Collagen type XI alpha 1 chain (COL11A1) in Sus scrofa [A0A5G2RKA4]

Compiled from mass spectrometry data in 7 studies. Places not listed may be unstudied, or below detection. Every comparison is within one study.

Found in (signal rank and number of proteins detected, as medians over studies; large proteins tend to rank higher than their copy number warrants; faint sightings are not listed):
  articular cartilage — #14 of 520 (1 study)
  cartilage — #6 of 54 (1 study)
  granulosa cells — #600 of 3100 (1 study)
  longissimus dorsi muscle — #1500 of 5100 (1 study)
  anterior pituitary cells — #2000 of 6400 (1 study)
  pituitary gland — #3800 of 6400 (1 study)

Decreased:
  abdominal sepsis with early APRV vs sham laparotomy — blood plasma of female Yorkshire pigs depleted of abundant proteins, 36 h into the experiment — 1.9-fold (n=4)
  6 months vs 0 months old, small-body Lijiang pigs — longissimus dorsi muscle of small-body Lijiang pigs — 2.4-fold (n=3)